Title: CHLRE_09g393358v5 (Hyaluronan/mRNA-binding protein domain-containing protein) in Chlamydomonas reinhardtii

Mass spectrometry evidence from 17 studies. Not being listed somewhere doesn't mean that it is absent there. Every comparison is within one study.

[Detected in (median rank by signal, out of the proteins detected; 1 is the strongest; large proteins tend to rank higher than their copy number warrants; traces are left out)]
* cultured cells; rank 270 of 2700 (15 studies, middle half 200 to 370)

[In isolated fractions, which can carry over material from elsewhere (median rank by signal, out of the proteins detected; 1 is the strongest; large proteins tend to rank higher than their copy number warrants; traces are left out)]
* culture medium; rank 51 of 450 (1 study)
* cultured cells, thylakoids; rank 220 of 2200 (1 study)

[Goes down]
* Chlamydomonas reinhardtii cells grown photoautotrophically in TP medium (strains CC-124, CC-125 and CC-4375 IFT46::YFP); high light for 24 h vs normal light: 1.5-fold (n=12)